Plasmodium falciparum Uncharacterized protein (PF3D7_0212500)

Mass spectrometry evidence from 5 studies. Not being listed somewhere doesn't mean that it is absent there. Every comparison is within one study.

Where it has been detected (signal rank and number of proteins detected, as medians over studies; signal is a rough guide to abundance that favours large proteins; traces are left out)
gametocytes	rank 280 of 4300 (1 study)
cultured cells (Plasmodium falciparum with Homo sapiens)	rank 990 of 2500 (1 study)
cultured cells	rank 1300 of 3800 (2 studies, 1000 to 1500)
asexual blood stage (Plasmodium falciparum with Homo sapiens)	rank 2200 of 5900 (1 study)

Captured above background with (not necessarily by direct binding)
streptavidin pull-downs from Plasmodium falciparum 3D7 blood-stage parasites expressing 2xFKBP-PfVAP and FRB-miniTurbo | rapalog-induced miniTurbo recruitment to PfVAP vs no rapalog | 6.7× (n=3)